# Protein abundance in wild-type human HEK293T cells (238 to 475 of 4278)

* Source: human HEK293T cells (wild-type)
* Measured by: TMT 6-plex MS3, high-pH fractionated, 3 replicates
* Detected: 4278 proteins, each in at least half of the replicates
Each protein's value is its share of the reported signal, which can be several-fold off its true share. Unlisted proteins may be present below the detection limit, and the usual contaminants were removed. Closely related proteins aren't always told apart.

| symbol | protein | abundance (%) |
| --- | --- | --- |
| RUVBL2 | RuvB-like 2 | 0.091 |
| EEF1D | Elongation factor 1-delta | 0.091 |
| RPL35A | Large ribosomal subunit protein eL33 | 0.091 |
| EIF2S3 | Eukaryotic translation initiation factor 2 subunit 3 | 0.091 |
| SRP72 | Signal recognition particle subunit SRP72 | 0.091 |
| GSPT1 | Eukaryotic peptide chain release factor GTP-binding subunit ERF3A | 0.091 |
| UBTF | Nucleolar transcription factor 1 | 0.09 |
| MSH6 | DNA mismatch repair protein Msh6 | 0.09 |
| GSTP1 | Glutathione S-transferase P | 0.089 |
| RPL8 | Large ribosomal subunit protein uL2 | 0.089 |
| SF3A1 | Splicing factor 3A subunit 1 | 0.088 |
| PRMT1 | Protein arginine N-methyltransferase 1 | 0.088 |
| ESD | S-formylglutathione hydrolase | 0.087 |
| EIF3L | Eukaryotic translation initiation factor 3 subunit L | 0.087 |
| RPL12 | Large ribosomal subunit protein uL11 | 0.086 |
| PSMD2 | 26S proteasome non-ATPase regulatory subunit 2 | 0.085 |
| STRAP | Serine-threonine kinase receptor-associated protein | 0.085 |
| LARP1 | La-related protein 1 | 0.085 |
| PSMD3 | 26S proteasome non-ATPase regulatory subunit 3 | 0.085 |
| UBAP2L | Ubiquitin-associated protein 2-like | 0.084 |
| RPS13 | Small ribosomal subunit protein uS15 | 0.084 |
| LARS1 | Leucine--tRNA ligase, cytoplasmic | 0.084 |
| PRKCSH | Glucosidase 2 subunit beta | 0.084 |
| NUDC | Nuclear migration protein nudC | 0.084 |
| HCFC1 | Host cell factor 1 | 0.084 |
| YWHAQ | 14-3-3 protein theta | 0.084 |
| VARS1 | Valine--tRNA ligase | 0.084 |
| CAD | Multifunctional protein CAD | 0.084 |
| RPL17 | Large ribosomal subunit protein uL22 | 0.083 |
| RPS18 | Small ribosomal subunit protein uS13 | 0.083 |
| PSMC5 | 26S proteasome regulatory subunit 8 | 0.082 |
| COPB1 | Coatomer subunit beta | 0.082 |
| PSMC4 | 26S proteasome regulatory subunit 6B | 0.081 |
| RPS23 | Small ribosomal subunit protein uS12 | 0.081 |
| PRDX3 | Thioredoxin-dependent peroxide reductase, mitochondrial | 0.081 |
| PSMD11 | 26S proteasome non-ATPase regulatory subunit 11 | 0.08 |
| ATIC | Bifunctional purine biosynthesis protein ATIC | 0.08 |
| TUFM | Elongation factor Tu, mitochondrial | 0.08 |
| FARSB | Phenylalanine--tRNA ligase beta subunit | 0.08 |
| HNRNPR | Heterogeneous nuclear ribonucleoprotein R | 0.08 |
| RTCB | RNA-splicing ligase RtcB homolog | 0.079 |
| HYOU1 | Hypoxia up-regulated protein 1 | 0.079 |
| ARCN1 | Coatomer subunit delta | 0.079 |
| AIFM1 | Apoptosis-inducing factor 1, mitochondrial | 0.079 |
| MCM3 | DNA replication licensing factor MCM3 | 0.078 |
| CKAP4 | Cytoskeleton-associated protein 4 | 0.078 |
| BCLAF1 | Bcl-2-associated transcription factor 1 | 0.078 |
| ACIN1 | Apoptotic chromatin condensation inducer in the nucleus | 0.077 |
| IMMT | MICOS complex subunit MIC60 | 0.077 |
| CAPRIN1 | Caprin-1 | 0.077 |
| AP2B1 | AP-2 complex subunit beta | 0.077 |
| OLA1 | Obg-like ATPase 1 | 0.077 |
| UQCRC2 | Cytochrome b-c1 complex subunit 2, mitochondrial | 0.077 |
| SMC3 | Structural maintenance of chromosomes protein 3 | 0.077 |
| EIF2A | Eukaryotic translation initiation factor 2A | 0.077 |
| RTRAF | RNA transcription, translation and transport factor protein | 0.077 |
| RPL14 | Large ribosomal subunit protein eL14 | 0.076 |
| HUWE1 | E3 ubiquitin-protein ligase HUWE1 | 0.076 |
| BCAP31 | B-cell receptor-associated protein 31 | 0.076 |
| RPS5 | Small ribosomal subunit protein uS7 | 0.076 |
| CHD4 | Chromodomain-helicase-DNA-binding protein 4 | 0.076 |
| RPL24 | Large ribosomal subunit protein eL24 | 0.076 |
| AHNAK | Neuroblast differentiation-associated protein AHNAK | 0.076 |
| GDI2 | Rab GDP dissociation inhibitor beta | 0.075 |
| PSMC2 | 26S proteasome regulatory subunit 7 | 0.075 |
| PRPS1 | Ribose-phosphate pyrophosphokinase 1 | 0.075 |
| PCBP2 | Poly(rC)-binding protein 2 | 0.075 |
| MTR | Methionine synthase | 0.075 |
| HPRT1 | Hypoxanthine-guanine phosphoribosyltransferase | 0.074 |
| EEF1B2 | Elongation factor 1-beta | 0.074 |
| PEBP1 | Phosphatidylethanolamine-binding protein 1 | 0.074 |
| ATP2A2 | Sarcoplasmic/endoplasmic reticulum calcium ATPase 2 | 0.074 |
| BTF3 | Transcription factor BTF3 | 0.074 |
| H3C1 | Histone H3.1 | 0.074 |
| ST13 | Hsc70-interacting protein | 0.074 |
| YBX1 | Y-box-binding protein 1 | 0.074 |
| DDX46 | Probable ATP-dependent RNA helicase DDX46 | 0.074 |
| RPL23 | Large ribosomal subunit protein uL14 | 0.073 |
| FUBP1 | Far upstream element-binding protein 1 | 0.073 |
| RPL31 | Large ribosomal subunit protein eL31 | 0.073 |
| IRS4 | Insulin receptor substrate 4 | 0.073 |
| AK2 | Adenylate kinase 2, mitochondrial | 0.073 |
| HNRNPDL | Heterogeneous nuclear ribonucleoprotein D-like | 0.073 |
| PSIP1 | PC4 and SFRS1-interacting protein | 0.073 |
| RPL27A | Large ribosomal subunit protein uL15 | 0.072 |
| PPP2R1A | Serine/threonine-protein phosphatase 2A 65 kDa regulatory subunit A alpha isoform | 0.072 |
| DDX6 | Probable ATP-dependent RNA helicase DDX6 | 0.072 |
| PSMC3 | 26S proteasome regulatory subunit 6A | 0.072 |
| RPL11 | Large ribosomal subunit protein uL5 | 0.072 |
| KPNA2 | Importin subunit alpha-1 | 0.072 |
| NPEPPS | Puromycin-sensitive aminopeptidase | 0.072 |
| RPL34 | Large ribosomal subunit protein eL34 | 0.071 |
| ECPAS | Proteasome adapter and scaffold protein ECM29 | 0.071 |
| ALDH18A1 | Delta-1-pyrroline-5-carboxylate synthase | 0.071 |
| DIS3 | Exosome complex exonuclease RRP44 | 0.071 |
| MCM7 | DNA replication licensing factor MCM7 | 0.071 |
| SOD1 | Superoxide dismutase [Cu-Zn] | 0.071 |
| PHB2 | Prohibitin-2 | 0.071 |
| DNAJA2 | DnaJ homolog subfamily A member 2 | 0.071 |
| KTN1 | Kinectin | 0.07 |
| SND1 | Staphylococcal nuclease domain-containing protein 1 | 0.07 |
| ATP5F1C | ATP synthase F(1) complex subunit gamma, mitochondrial | 0.07 |
| COPB2 | Coatomer subunit beta' | 0.07 |
| EPB41L2 | Band 4.1-like protein 2 | 0.07 |
| RPS12 | Small ribosomal subunit protein eS12 | 0.07 |
| PRDX2 | Peroxiredoxin-2 | 0.07 |
| EIF4G2 | Eukaryotic translation initiation factor 4 gamma 2 | 0.069 |
| NUMA1 | Nuclear mitotic apparatus protein 1 | 0.069 |
| RBMX | RNA-binding motif protein, X chromosome | 0.069 |
| RPL21 | Large ribosomal subunit protein eL21 | 0.069 |
| DHX30 | ATP-dependent RNA helicase DHX30 | 0.069 |
| FUS | RNA-binding protein FUS | 0.069 |
| EIF3I | Eukaryotic translation initiation factor 3 subunit I | 0.068 |
| EIF5 | Eukaryotic translation initiation factor 5 | 0.068 |
| COX4I1 | Cytochrome c oxidase subunit 4 isoform 1, mitochondrial | 0.068 |
| TOP2A | DNA topoisomerase 2-alpha | 0.068 |
| SHMT2 | Serine hydroxymethyltransferase, mitochondrial | 0.067 |
| THRAP3 | Thyroid hormone receptor-associated protein 3 | 0.067 |
| PUF60 | Poly(U)-binding-splicing factor PUF60 | 0.067 |
| SMARCA5 | SWI/SNF-related matrix-associated actin-dependent regulator of chromatin subfamily A member 5 | 0.066 |
| GTPBP4 | GTP-binding protein 4 | 0.066 |
| RAB1B | Ras-related protein Rab-1B | 0.066 |
| CUL4B | Cullin-4B | 0.066 |
| NCAPD2 | Condensin complex subunit 1 | 0.066 |
| DEK | Protein DEK | 0.066 |
| SUPT16H | FACT complex subunit SPT16 | 0.066 |
| GANAB | Neutral alpha-glucosidase AB | 0.066 |
| RPA1 | Replication protein A 70 kDa DNA-binding subunit | 0.065 |
| HADHA | Trifunctional enzyme subunit alpha, mitochondrial | 0.065 |
| BZW1 | eIF5-mimic protein 2 | 0.065 |
| HSD17B4 | Peroxisomal multifunctional enzyme type 2 | 0.065 |
| RHOA | Transforming protein RhoA | 0.065 |
| CYCS | Cytochrome c | 0.065 |
| MCM2 | DNA replication licensing factor MCM2 | 0.065 |
| VBP1 | Prefoldin subunit 3 | 0.064 |
| RPS20 | Small ribosomal subunit protein uS10 | 0.064 |
| EIF4A3 | Eukaryotic initiation factor 4A-III | 0.064 |
| KIF5B | Kinesin-1 heavy chain | 0.064 |
| MTHFD1L | Monofunctional C1-tetrahydrofolate synthase, mitochondrial | 0.064 |
| NOP2 | 28S rRNA (cytosine(4447)-C(5))-methyltransferase | 0.064 |
| RPL28 | Large ribosomal subunit protein eL28 | 0.064 |
| RPL18 | Large ribosomal subunit protein eL18 | 0.063 |
| RPS24 | Small ribosomal subunit protein eS24 | 0.063 |
| COPG1 | Coatomer subunit gamma-1 | 0.063 |
| MDH1 | Malate dehydrogenase, cytoplasmic | 0.063 |
| MTREX | Exosome RNA helicase MTR4 | 0.063 |
| RPS8 | Small ribosomal subunit protein eS8 | 0.063 |
| GLOD4 | Glyoxalase domain-containing protein 4 | 0.062 |
| RPL27 | Large ribosomal subunit protein eL27 | 0.062 |
| TPT1 | Translationally-controlled tumor protein | 0.062 |
| NAMPT | Nicotinamide phosphoribosyltransferase | 0.062 |
| RPL36A | Large ribosomal subunit protein eL42 | 0.062 |
| SET | Protein SET | 0.062 |
| ANXA6 | Annexin A6 | 0.062 |
| ARF3 | ADP-ribosylation factor 3 | 0.062 |
| DNMT1 | DNA (cytosine-5)-methyltransferase 1 | 0.062 |
| RBM39 | RNA-binding protein 39 | 0.062 |
| SSRP1 | FACT complex subunit SSRP1 | 0.061 |
| TALDO1 | Transaldolase | 0.061 |
| EIF3E | Eukaryotic translation initiation factor 3 subunit E | 0.061 |
| LAP3 | Cytosol aminopeptidase | 0.061 |
| DNAJC7 | DnaJ homolog subfamily C member 7 | 0.061 |
| MCM6 | DNA replication licensing factor MCM6 | 0.061 |
| NUP93 | Nuclear pore complex protein Nup93 | 0.06 |
| U2SURP | U2 snRNP-associated SURP motif-containing protein | 0.06 |
| TXN | Thioredoxin | 0.06 |
| FBL | rRNA 2'-O-methyltransferase fibrillarin | 0.059 |
| PHB1 | Prohibitin 1 | 0.059 |
| GNL3 | Guanine nucleotide-binding protein-like 3 | 0.059 |
| CTPS1 | CTP synthase 1 | 0.059 |
| LBR | Delta(14)-sterol reductase LBR | 0.059 |
| KARS1 | Lysine--tRNA ligase | 0.059 |
| PYGL | Glycogen phosphorylase, liver form | 0.059 |
| AKR1B1 | Aldo-keto reductase family 1 member B1 | 0.059 |
| MAPRE1 | Microtubule-associated protein RP/EB family member 1 | 0.059 |
| SUB1 | Activated RNA polymerase II transcriptional coactivator p15 | 0.059 |
| FEN1 | Flap endonuclease 1 | 0.059 |
| HEATR1 | HEAT repeat-containing protein 1 | 0.058 |
| HNRNPAB | Heterogeneous nuclear ribonucleoprotein A/B | 0.058 |
| PGM1 | Phosphoglucomutase-1 | 0.058 |
| WDR1 | WD repeat-containing protein 1 | 0.058 |
| NACA | Nascent polypeptide-associated complex subunit alpha | 0.058 |
| PSMC6 | 26S proteasome regulatory subunit 10B | 0.058 |
| MSH2 | DNA mismatch repair protein Msh2 | 0.058 |
| QARS1 | Glutamine--tRNA ligase | 0.058 |
| NSUN2 | RNA cytosine C(5)-methyltransferase NSUN2 | 0.058 |
| EIF3B | Eukaryotic translation initiation factor 3 subunit B | 0.057 |
| KHDRBS1 | KH domain-containing, RNA-binding, signal transduction-associated protein 1 | 0.057 |
| RPL38 | Large ribosomal subunit protein eL38 | 0.057 |
| ALDH7A1 | Alpha-aminoadipic semialdehyde dehydrogenase | 0.057 |
| PSMD12 | 26S proteasome non-ATPase regulatory subunit 12 | 0.057 |
| AIMP1 | Aminoacyl tRNA synthase complex-interacting multifunctional protein 1 | 0.057 |
| SCP2 | Sterol carrier protein 2 | 0.057 |
| TPM3 | Tropomyosin alpha-3 chain | 0.056 |
| ENAH | Protein enabled homolog | 0.056 |
| POLDIP3 | Polymerase delta-interacting protein 3 | 0.056 |
| DYNC1LI1 | Cytoplasmic dynein 1 light intermediate chain 1 | 0.056 |
| RPL19 | Large ribosomal subunit protein eL19 | 0.056 |
| MDN1 | Midasin | 0.056 |
| HNRNPA3 | Heterogeneous nuclear ribonucleoprotein A3 | 0.056 |
| NME1 | Nucleoside diphosphate kinase A | 0.055 |
| TMPO | Lamina-associated polypeptide 2, isoform alpha | 0.055 |
| RBM12 | RNA-binding protein 12 | 0.055 |
| CHORDC1 | Cysteine and histidine-rich domain-containing protein 1 | 0.055 |
| DLD | Dihydrolipoyl dehydrogenase, mitochondrial | 0.055 |
| PCBP1 | Poly(rC)-binding protein 1 | 0.055 |
| PDIA6 | Protein disulfide-isomerase A6 | 0.055 |
| HSPA4L | Heat shock 70 kDa protein 4L | 0.055 |
| API5 | Apoptosis inhibitor 5 | 0.055 |
| RAB7A | Ras-related protein Rab-7a | 0.054 |
| RPL35 | Large ribosomal subunit protein uL29 | 0.054 |
| ALDH9A1 | 4-trimethylaminobutyraldehyde dehydrogenase | 0.054 |
| ZC3H15 | Zinc finger CCCH domain-containing protein 15 | 0.054 |
| SEPTIN2 | Septin-2 | 0.054 |
| CTTN | Src substrate cortactin | 0.054 |
| SRRT | Serrate RNA effector molecule homolog | 0.054 |
| PARK7 | Parkinson disease protein 7 | 0.053 |
| TXLNA | Alpha-taxilin | 0.053 |
| STMN1 | Stathmin | 0.053 |
| HADHB | Trifunctional enzyme subunit beta, mitochondrial | 0.053 |
| RBBP7 | Histone-binding protein RBBP7 | 0.053 |
| MAP2K1 | Dual specificity mitogen-activated protein kinase kinase 1 | 0.053 |
| EIF4B | Eukaryotic translation initiation factor 4B | 0.053 |
| MCM5 | DNA replication licensing factor MCM5 | 0.053 |
| XPO5 | Exportin-5 | 0.053 |
| JPT2 | Jupiter microtubule associated homolog 2 | 0.053 |
| RANBP1 | Ran-specific GTPase-activating protein | 0.052 |
| SNRNP70 | U1 small nuclear ribonucleoprotein 70 kDa | 0.052 |
| DDX18 | ATP-dependent RNA helicase DDX18 | 0.052 |
| MTA2 | Metastasis-associated protein MTA2 | 0.052 |
| FH | Fumarate hydratase, mitochondrial | 0.052 |
| SNRPD2 | Small nuclear ribonucleoprotein Sm D2 | 0.052 |
| ANXA5 | Annexin A5 | 0.052 |
| PRMT5 | Protein arginine N-methyltransferase 5 | 0.052 |
| RPL26 | Large ribosomal subunit protein uL24 | 0.052 |
| ADH5 | Alcohol dehydrogenase class-3 | 0.052 |
| GLRX3 | Glutaredoxin-3 | 0.051 |
| PSME3 | Proteasome activator complex subunit 3 | 0.051 |